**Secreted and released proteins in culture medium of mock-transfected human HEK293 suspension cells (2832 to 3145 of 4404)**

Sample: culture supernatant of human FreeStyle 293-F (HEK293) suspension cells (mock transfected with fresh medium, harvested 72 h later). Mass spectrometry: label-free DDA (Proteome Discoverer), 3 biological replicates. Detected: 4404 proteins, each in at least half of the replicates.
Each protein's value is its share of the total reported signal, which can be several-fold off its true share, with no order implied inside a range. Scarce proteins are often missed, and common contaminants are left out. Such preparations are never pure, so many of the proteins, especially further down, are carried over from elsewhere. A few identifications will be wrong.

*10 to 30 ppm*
gene	annotated in
AK6	cytoplasm and nucleus
AP1S1	
ARMH3	Golgi and cytoplasm
ATP6V1F	cytoplasmic vesicle and secretory vesicle
BIN1	nucleus and cytoplasm
CASP6	cytoplasm and nucleus
CRLF3	cytoplasm
DHX38	nucleus
E9PSI1	
EPHA4	cell membrane and cell projection
ERI3	
FAM171A1	cell membrane
GNE	cytoplasm and cytosol
HIF1AN	nucleus and cytoplasm
INPPL1	
IVD	
LEO1	nucleus
LIN7A	
MED17	nucleus
MEPCE	nucleus
MRPL58	
PCDH19	cell membrane
PDHB	mitochondrion
PPP2R5E	cytoplasm
PPT2	
PYCR2	cytoplasm and mitochondrion
RAB23	cell membrane and cytoplasm
RAB9A	cell membrane and endoplasmic reticulum
RBM27	cytoplasm and nucleus
SEC22A	endoplasmic reticulum
SELENOF	
SPTY2D1	nucleus and nucleolus
STX4	cell membrane and cell projection
TAOK3	cytoplasm and cell membrane
TIMM44	mitochondrion
TOM1	cytoplasm and endosome membrane
TP53BP1	nucleus and chromosome
UBAP2	nucleus and chromosome
UBR2	nucleus and chromosome
ZFAND6	cytoplasm
ZNRD2	cytoplasm

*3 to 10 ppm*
gene	annotated in
ABHD12	endoplasmic reticulum
ACADVL	mitochondrion
ACPL2	
ADD3	cytoplasm and cytoskeleton
AFG3L2	mitochondrion
AKAP1	mitochondrion
AKT2	cytoplasm and nucleus
AKT3	
ALAD	cytoplasm and cytosol
ALDH1B1	mitochondrion
ALG5	endoplasmic reticulum
ALG6	endoplasmic reticulum
ANKMY2	cell projection and cilium
ANKRD28	nucleus and nucleoplasm
AP1S2	Golgi and cytoplasmic vesicle membrane
ARAF	
ARHGAP17	membrane and cytoplasm
ARHGEF7	
ARL2BP	
ASCC2	nucleus
ASL	
ATL3	endoplasmic reticulum
ATP13A1	endoplasmic reticulum
ATP1B1	cell membrane and apical cell membrane
BACC1	nucleus
BANF1	nucleus and chromosome
BAZ1B	nucleus
BLM	nucleus
BOD1L1	chromosome
BOLA1	mitochondrion
BORCS5	lysosome
BPHL	mitochondrion
C16orf62	
C5orf22	
C9orf78	nucleus and chromosome
CA8	
CCDC51	mitochondrion
CD276	membrane
CDC27	
CDH3	cell membrane
CDK9	nucleus and cytoplasm
CEP41	cytoplasm and cytoskeleton
CHD1	nucleus and cytoplasm
CHLSN	secreted
CHMP3	cytoplasm and cytosol
CHMP7	cytoplasm and nucleus
CLPX	mitochondrion
COL25A1	
COL4A5	secreted and extracellular space
COMMD3-BMI1	
CPPED1	cytoplasm
CPQ	endoplasmic reticulum and Golgi
CSNK1E	cytoplasm and nucleus
CUL4A	
CYB5B	
DCTN5	cytoplasm and cytoskeleton
DDX19B	cytoplasm and nucleus
DDX47	nucleus and nucleolus
DENND10	late endosome
DHX29	
DLAT	mitochondrion
DLGAP5	nucleus and cytoplasm
DLST	mitochondrion and nucleus
DNAJC19	mitochondrion
DNAJC21	cytoplasm and nucleus
DUSP12	nucleus and cytoplasm
ECI2	
EFNB1	cell membrane and membrane raft
EMC3	endoplasmic reticulum
EPB41L5	cytoplasm and cell junction
ERLEC1	endoplasmic reticulum
EXOC6	
FAM114A2	
FAM169A	
FAS	cell membrane and membrane raft
FAT3	
FCGRT	cell membrane and endosome membrane
FDFT1	endoplasmic reticulum
FIS1	mitochondrion and peroxisome
FKBP2	endoplasmic reticulum
FLAD1	mitochondrion and cytoplasm
FLRT3	cell membrane and presynaptic cell membrane
FLYWCH2	
FRG1	nucleus and cajal body
FTH1	cytoplasm and lysosome
GABPA	nucleus
GALNT13	Golgi
GEMIN7	nucleus and nucleoplasm
GET4	cytoplasm and cytosol
GID4	
GLDC	mitochondrion
GLG1	Golgi and cytoplasm
GOSR1	
GPAA1	endoplasmic reticulum
GPR89B	Golgi
HERC4	cytoplasm and cytosol
HOMER1	cytoplasm and postsynaptic density
HS2ST1	Golgi
HYPK	nucleus and cytoplasm
ILK	
ITM2B	
LARP7	nucleus and nucleoplasm
LRATD2	
LRP11	membrane
LRRFIP2	
LSM1	cytoplasm and p-body
LTV1	cytoplasm
MAP3K5	cytoplasm and endoplasmic reticulum
MAP7D1	cytoplasm and cytoskeleton
MAPK12	cytoplasm and nucleus
MAPKAPK3	
MCRIP1	
MEMO1	
MFN2	mitochondrion
MICA	cell membrane and cytoplasm
MIF4GD	
MLEC	endoplasmic reticulum
MMAB	mitochondrion
MORC2	nucleus and cytoplasm
MOXD1	endoplasmic reticulum
MPG	cytoplasm and mitochondrion
MRGBP	nucleus
MRPL1	mitochondrion
MRPL15	mitochondrion
MRPL35	mitochondrion
MRPL44	mitochondrion
MRPS2	mitochondrion
MSH3	
MT-ND1	mitochondrion
MTX1	membrane and mitochondrion
MYCBP2	
MYO1C	cytoplasm and nucleus
NAA30	cytoplasm and nucleus
NCBP2	nucleus and cytoplasm
NDST1	Golgi
NDUFAF1	
NDUFC2	mitochondrion
NDUFS3	mitochondrion
NDUFS7	mitochondrion
NDUFV1	
NENF	secreted and extracellular space
NF1	nucleus and nucleolus
NIPSNAP1	mitochondrion
NMD3	cytoplasm and nucleus
NOB1	nucleus
NOC2L	nucleus and nucleoplasm
NOP14	nucleus and nucleolus
NOP58	nucleus and nucleolus
NOSIP	cytoplasm and nucleus
NPC1	late endosome membrane and lysosome
NUP107	nucleus and nuclear pore complex
NUP62	nucleus and nuclear pore complex
OGDH	
OGT	nucleus and cytoplasm
OVCA2	
OXR1	mitochondrion
P4HA2	endoplasmic reticulum
PAF1	nucleus
PDS5B	nucleus
PGGT1B	
PHF3	
PHKB	cell membrane
PI4KA	cytoplasm and cell membrane
PIGS	endoplasmic reticulum
PIK3C2A	cell membrane and cytoplasmic vesicle
PITHD1	
PLA2G7	secreted and extracellular space
PNPLA6	
POLR2A	nucleus and cytoplasm
POMK	endoplasmic reticulum
PPFIA1	cytoplasm and cell cortex
PPP2R5C	
PRCC	nucleus
PRIM1	
PRKAA1	cytoplasm and nucleus
PRKCI	cytoplasm and membrane
PRPF3	nucleus
PRPF31	nucleus and cajal body
PRTG	membrane
PTPN1	endoplasmic reticulum
PTPN6	cytoplasm and nucleus
PTPRG	membrane
PUS1	
RAB21	endoplasmic reticulum and Golgi
RAB35	
RABGAP1L	cytoplasmic vesicle and early endosome
RALY	
RANBP9	cytoplasm and nucleus
RAPGEF6	
RBBP6	
RBM28	nucleus and nucleolus
RCC1L	mitochondrion
REEP5	endoplasmic reticulum and sarcoplasmic reticulum membrane
RHOG	cell membrane
RIMOC1	cytoplasm and cytosol
RMDN1	cytoplasm and cytoskeleton
RNF40	nucleus
RP2	cell membrane and cell projection
RPE	
RPP40	nucleus and nucleolus
RRP12	nucleus and nucleolus
RRP15	
RRP8	nucleus and nucleolus
RTN4IP1	mitochondrion
RWDD4	
SAP30BP	
SCLY	cytoplasm and cytosol
SEC61B	endoplasmic reticulum
SGTB	
SLC25A11	mitochondrion
SMAP2	cytoplasm
SMARCD2	nucleus
SMCHD1	chromosome
SNTB2	membrane and cytoplasmic vesicle
SPAG7	nucleus
SRPRB	endoplasmic reticulum
SSU72	nucleus and cytoplasm
STAM2	cytoplasm and early endosome membrane
STAT5A	
STIM1	
STK10	cell membrane
STK24	
STOML2	cell membrane and mitochondrion
STT3A	endoplasmic reticulum
STXBP2	
SUCLA2	
SUSD5	
TACO1	mitochondrion
TARBP2	cytoplasm and perinuclear region
TAX1BP3	cytoplasm and nucleus
TBC1D9B	membrane
TDP1	nucleus and cytoplasm
TELO2	cytoplasm and membrane
TENM3	cell membrane and cell projection
TERF2IP	nucleus and cytoplasm
TK1	cytoplasm
TMX1	endoplasmic reticulum and mitochondrion
TNFRSF10B	membrane
TOR1A	endoplasmic reticulum and nucleus
TOR1AIP1	
TPRKB	cytoplasm and cytosol
TRABD	
TRAPPC11	Golgi
TRAPPC8	Golgi
TSPAN6	membrane
TSR2	
TSSC1	
TTC9C	
TUBGCP2	cytoplasm and cytoskeleton
UBE2D2	
UBE2Q1	nucleus and cell projection
UBE3C	
UBXN4	endoplasmic reticulum and nucleus
UNG	mitochondrion and nucleus
UQCC2	
UQCRFS1	mitochondrion
VAMP8	lysosome and early endosome membrane
VPS11	endosome and late endosome membrane
VPS33A	cytoplasmic vesicle and late endosome membrane
VPS37B	late endosome membrane
VRK1	nucleus and cytoplasm
WASF1	cytoplasm and cytoskeleton
WASH6P	early endosome membrane and recycling endosome membrane
WASL	cytoplasm and cytoskeleton
WDR33	nucleus
WDR4	nucleus and chromosome
WDR54	vesicle and cytoplasm
YTHDC2	cytoplasm and perinuclear region
ZFYVE16	cytoplasm and early endosome membrane
ZNF428	
ZNF638	nucleus
ZNF787	nucleus
ZYG11B	cytoplasm